**thiM Hydroxyethylthiazole kinase, Escherichia coli**

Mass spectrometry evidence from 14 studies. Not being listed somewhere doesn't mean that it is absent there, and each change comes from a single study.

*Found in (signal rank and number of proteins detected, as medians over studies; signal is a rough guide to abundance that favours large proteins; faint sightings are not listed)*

* cultured cells	rank 770 of 1800 (13 studies, middle half 680 to 990)

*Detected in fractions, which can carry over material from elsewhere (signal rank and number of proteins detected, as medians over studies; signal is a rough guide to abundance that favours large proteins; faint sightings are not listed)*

* cultured cells, insoluble fraction	rank 230 of 2200 (1 study)
* cultured cells, soluble fraction	rank 370 of 2100 (1 study)

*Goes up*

* uropathogenic Escherichia coli CFT073 cells grown in MOPS glucose minimal medium | aerobic vs anaerobic growth, wild type | 1.6x (n=3)
* Escherichia coli K-12 MG1655 cells grown in Gutnick minimal medium and nitrogen-starved for 24 h | hfq deletion vs wild type | 1.6x (n=3)
* soluble fraction of E. coli delta metC cells grown in minimal medium to stationary phase | Resc4 expression vs natural metC expression | 2.2x (n=3)

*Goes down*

* Escherichia coli K-12 MG1655 cells grown in Gutnick minimal medium and nitrogen-starved for 24 h | sdsR deletion vs wild type | 1.8x (n=3)
* Escherichia coli ATCC 25922 grown to early stationary phase in Mueller-Hinton broth | nitroxoline-resistant mutant M7 vs wild type | 1.8x (n=4)
* engineered formatotrophic Escherichia coli K4 strains carrying the mevalonate pathway plasmid | evolved K4Me1 vs K4e parental strain, during mevalonate production | 1.8x (n=4)
* engineered formatotrophic Escherichia coli K4 strains | evolved K4Me2 vs K4e parental strain | 2.5x (n=3)
* Escherichia coli BLR(DE3) cells grown in Luria Bertani broth | stationary phase (22 h) vs exponential phase (3 h) | 6.3x (n=5)